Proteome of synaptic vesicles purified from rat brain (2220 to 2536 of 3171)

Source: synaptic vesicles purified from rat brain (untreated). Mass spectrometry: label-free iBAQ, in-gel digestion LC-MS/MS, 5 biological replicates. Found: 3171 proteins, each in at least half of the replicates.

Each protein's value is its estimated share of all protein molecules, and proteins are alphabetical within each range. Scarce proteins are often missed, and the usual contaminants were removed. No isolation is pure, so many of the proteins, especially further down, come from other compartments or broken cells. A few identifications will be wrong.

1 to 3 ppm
gene,known_location
6430548M08Rikl,
A0A0G2KA88,
Ablim1,
Acan,secreted and extracellular space
Aco1,cytoplasm and cytosol
Aco2,mitochondrion
Acot9,
Actbl2,
Acvr1b,cell membrane
Adam10,cell membrane and Golgi
Add2,cytoplasm and cytoskeleton
Adgrl3,cell membrane and postsynaptic cell membrane
Ahsa1,
Ajm1,
Ak5,
Akr1a1,cytoplasm and cytosol
Aloxe3,cytoplasm
Alyref,
Ank1,
Ank3,cytoplasm and cytoskeleton
Ankrd28,
Ankrd29,
Anks1b,cytoplasm and nucleus
Anxa1,nucleus and cytoplasm
Anxa7,
Ap1ar,
Ap1g2,
Aplp1,
Arfgef3,
Arhgap32,
Arhgap39,
Atcay,cell projection and axon
Atg5,cytoplasm and preautophagosomal structure membrane
Atp13a2,
Atp5po,mitochondrion
Avl9,
Babam2,cytoplasm and nucleus
Bbs1,
Bbs4,
Bbs7,
Bbs9,
Bfar,endoplasmic reticulum
Brinp1,cytoplasm
C10h17orf75,
C1qa,secreted and cell surface
Cab39,
Cars1,
Cask,nucleus and cytoplasm
Cat,peroxisome
Ccdc124,
Ccny,
Cdk5rap3,endoplasmic reticulum and cytoplasm
Cdkl5,
Cds1,endoplasmic reticulum
Cecr2,
Cemip2,
Chtop,nucleus and nucleolus
Clcn6,
Clec16a,
Clmn,
Clstn3,postsynaptic cell membrane and endoplasmic reticulum
Cnih1,
Cnksr2,cytoplasm and membrane
Cnst,
Comtd1,
Csk,cytoplasm and cell membrane
Csnk1g1,cytoplasm
Ctnnd2,
Cttnbp2,cytoplasm and cell cortex
Cyp2d4,endoplasmic reticulum and microsome membrane
Cyth1,cell membrane and cytoplasm
Dapk1,
Dcc,membrane
Ddrgk1,
Ddt,cytoplasm
Decr1,mitochondrion
Degs1,mitochondrion and endoplasmic reticulum
Dennd10,
Dennd1a,
Dennd4c,
Dgat1,endoplasmic reticulum
Dgkg,membrane and cytoplasm
Dgkz,nucleus and cytoplasm
Dhx57,
Dlk1,membrane and cytoplasm
Dnajc10,endoplasmic reticulum
Dnajc16,endoplasmic reticulum
Dnajc7,
Dpy19l1,endoplasmic reticulum
Dstn,
Dusp3,
Dynlrb1,cytoplasm and cytoskeleton
Dyrk1a,nucleus
Edc3,
Edf1,cytoplasm and nucleus
Eif2b4,cytoplasm and cytosol
Eif2s1,cytoplasm and stress granule
Eif3a,cytoplasm
Eif3d,cytoplasm
Eif3k,
Elfn2,
Eml2,cytoplasm and cytoskeleton
Entpd2,cell membrane
Ephb3,
Erlec1,
Ermp1,endoplasmic reticulum
Etl4,
Etnk1,
Evl,cytoplasm and cytoskeleton
Fam120b,
Fam3c,secreted and cytoplasmic vesicle
Fbll1,
Fmnl2,
Fmr1,nucleus and nucleolus
Fn3krp,
Fsd1l,
Fubp1,nucleus
Fubp3,
Fundc2,
Fxr1,cytoplasm and cytoplasmic ribonucleoprotein granule
Gba2,endoplasmic reticulum and Golgi
Gdpd2,
Gemin5,
Gfod2,
Ghdc,
Gja1,cell membrane and cell junction
Gna12,cell membrane and lateral cell membrane
Gpaa1,
Gpat3,endoplasmic reticulum
Gprasp1,cytoplasm
Grb2,nucleus and cytoplasm
Gria4,
Gstm7,cytoplasm
Gtpbp1,cytoplasm
H1-4/H1-6,nucleus and chromosome
Hacd2,
Hbs1l,cytoplasm
Heatr5b,
Hook3,
Hsd17b11,endoplasmic reticulum and lipid droplet
Igf2r,
Igsf1,membrane and secreted
Ipo5,
Iqsec2,
Iqsec3,cytoplasm and postsynaptic density
Islr2,
Itgb1,cell membrane and cell projection
Josd2,
Kctd13,
Kif3a,
Kif5a,cytoplasm and perinuclear region
Kifap3,
LOC100912059,
Lxn,cytoplasm
Lyn,cell membrane and nucleus
Lzts1,cytoplasm and cell membrane
M0R6W5,
M0RBS7,
Macf1,cytoplasm and cytoskeleton
Magmas-ps1,mitochondrion
Map1s,nucleus and cytoplasm
Mgrn1,cytoplasm and cytosol
Mib2,cytoplasm and endosome
Mief1,mitochondrion
Mob4,cytoplasm and membrane
Mpp3,apical cell membrane and cell membrane
Mroh1,
Mrpl12,
Mrpl15,
Mrpl16,mitochondrion
Mrpl18,
Mrpl21,
Mrpl37,mitochondrion
Mrpl45,
Mrpl46,mitochondrion
Mrpl53,
Msh3,
Msi1,cytoplasm and nucleus
Msn,cell membrane and cytoplasm
Mtmr12,cytoplasm and sarcoplasmic reticulum
Mycbp,
Myh9,cytoplasm and cytoskeleton
Myo5b,cytoplasm
Myo9b,cytoplasm and cell cortex
Mzt1,
Naa60,Golgi
Nars1,
Ncan,secreted
Ncln,endoplasmic reticulum
Nefl,cell projection and axon
Nit2,cytoplasm
Nova2,
Nrp2,membrane
Nt5e,cell membrane
Ntng1,
Otub1,cytoplasm
P2rx4,cell membrane and lysosome
Pacsin3,
Pak5,mitochondrion and cytoplasm
Pcbp3,
Pdap1,
Pdcd10,cytoplasm and Golgi
Pdcd6ip,cytoplasm and cytosol
Pdhx,
Pigt,
Pik3c2a,
Pik3cb,cytoplasm and nucleus
Plec,cytoplasm and cytoskeleton
Plg,secreted
Plppr4,postsynaptic density membrane
Plxnb1,
Plxnb2,
Plxnc1,
Pnpla6,
Pnpla8,endoplasmic reticulum and microsome membrane
Ppp1r21,
Prelid3a,
Prex2,
Prkar1a,cell membrane
Prkar2a,cytoplasm and cell membrane
Prxl2b,cytoplasm and cytosol
Ptges3,cytoplasm
Ptpn11,cytoplasm
Ptprd,
Ptprf,membrane
Ptprj,
Pycr2,cytoplasm and mitochondrion
Raf1,cytoplasm and cell membrane
Rap1gds1,
Rasa3,
Rasa4,
Rbm14,
Rcbtb2,cytoplasmic vesicle and secretory vesicle
Rcn1,
Relch,
Rem2,cell membrane
Rheb,endomembrane system and lysosome
Rhobtb2,
Rhot1,mitochondrion
Rida,cytoplasm and nucleus
Rras,cell membrane
Rufy3,cytoplasm and endomembrane system
Samd9l,
Sec14l2,cytoplasm and nucleus
Selenof,endoplasmic reticulum
Selenos,endoplasmic reticulum and cytoplasm
Sf3b1,
Sgpp1,endoplasmic reticulum and cell membrane
Sgta,cytoplasm and nucleus
Sh2d3c,
Sh3yl1,
Shank1,cytoplasm and synapse
Sipa1l2,
Sirt5,mitochondrion and cytoplasm
Slc12a2,
Slc27a3,
Slc37a4,
Slc41a3,mitochondrion
Smc3,nucleus and chromosome
Smg8,
Smg9,
Smpd1,
Snph,membrane and synapse
Snrnp40,
Snrpb/Snrpn,cytoplasm and cytosol
Sorbs2,cytoplasm and perinuclear region
Sparcl1,secreted and extracellular space
Spcs1,
Spry4,
Sptlc2,endoplasmic reticulum
Srp68,
Srpra,
Srsf10,
Stim2,
Stk10,cell membrane
Stk39,cytoplasm and nucleus
Stmn4,Golgi and cell projection
Strn,cytoplasm and membrane
Stxbp3,
Synj2bp,mitochondrion
Syt11,cytoplasmic vesicle membrane and perikaryon
Sytl5,membrane
Tab1,
Tbc1d10b,
Tbc1d19,
Tenm4,
Tmed5,endoplasmic reticulum and Golgi
Tmem106b,late endosome membrane and lysosome
Tmem168,nucleus
Tmem53,
Tmem63b,
Tmpo,nucleus and chromosome
Tnik,
Tomm22,mitochondrion
Tppp3,cytoplasm and cytoskeleton
Tra2b,nucleus
Tspan8,
Txndc15,cell projection and cilium membrane
Txndc5,
U2af1l4,nucleus and cytoplasm
U2af2,
Ubac2,
Ube2j1,
Ube2v1,
Ulk1,
Unc5c,cell membrane and cell surface
Wasl,cytoplasm and cytoskeleton
Wdr24,
Wdr59,
Wdr81,early endosome membrane and late endosome membrane
Wdr82,
Wdr91,early endosome membrane and late endosome membrane
Wipi2,preautophagosomal structure membrane
Wwp1,
Xrn1,
Ythdc2,
Ythdf1,